pqn-70, Prion-like-(Q/N-rich)-domain-bearing protein in Caenorhabditis elegans

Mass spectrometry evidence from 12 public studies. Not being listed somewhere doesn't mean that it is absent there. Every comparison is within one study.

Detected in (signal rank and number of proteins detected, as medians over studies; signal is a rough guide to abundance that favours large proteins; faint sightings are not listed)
whole animal; #1900 of 5200 (2 studies, 1500 to 2300)
whole organism; #1800 of 4500 (3 studies, 1500 to 3400)
young adult; #2900 of 5200 (2 studies, 2100 to 3600)
whole body; #2900 of 5100 (3 studies, 2400 to 3200)

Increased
added Sip1 vs no added chaperone, in soluble fraction of lysate from non-synchronized hsp-17 deletion Caenorhabditis elegans heated at 37 °C: 1.6x (n=4)

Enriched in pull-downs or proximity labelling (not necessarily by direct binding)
UV-crosslinked vs non-crosslinked oligo(dT) capture, wild type, in oligo(dT) pull-downs from young adult wild-type Caenorhabditis elegans worms: quantified only in WT crosslinked (n=2)
UV-crosslinked vs non-crosslinked oligo(dT) capture, vhl-1(ok161) mutant, in oligo(dT) pull-downs from young adult vhl-1(ok161) mutant Caenorhabditis elegans worms: quantified only in vhl-1 crosslinked (n=2)